Bacillus subtilis Diaminopimelate decarboxylase (lysA)

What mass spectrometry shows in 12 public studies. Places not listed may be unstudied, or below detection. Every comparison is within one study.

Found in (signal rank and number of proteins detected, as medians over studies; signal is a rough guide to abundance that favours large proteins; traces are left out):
- pellicle biofilm; rank 340 of 2500 (1 study)
- spores and germinating cells; rank 430 of 1500 (1 study)
- spores; rank 450 of 1500 (2 studies, 410 to 480)
- cultured cells; rank 650 of 1700 (8 studies, middle half 460 to 830)

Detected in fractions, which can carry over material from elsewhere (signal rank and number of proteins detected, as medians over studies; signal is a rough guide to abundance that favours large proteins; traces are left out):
- cultured cells, soluble fraction; rank 410 of 1700 (1 study)

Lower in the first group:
- 3% ethanol (60 min) vs untreated, in stressosome deletion strain [Bacillus subtilis PY79 cells with clean deletion of rsbRA-rsbS and all other stressosome components]: 1.7× (n=3)
- 3% ethanol (60 min) vs untreated, in rsbRA/rsbS stop-codon strain [Bacillus subtilis PY79 cells with stop codons in rsbRA and rsbS and deletion of other stressosome components]: 1.6× (n=3)
- ymcA deletion vs wild type, late exponential phase [Bacillus subtilis 168 cells grown in LB]: 1.5× (n=4)
- 32 h vs 8 h of biofilm growth [pellicle biofilm of Bacillus subtilis NCIB 3610]: 2× (n=3)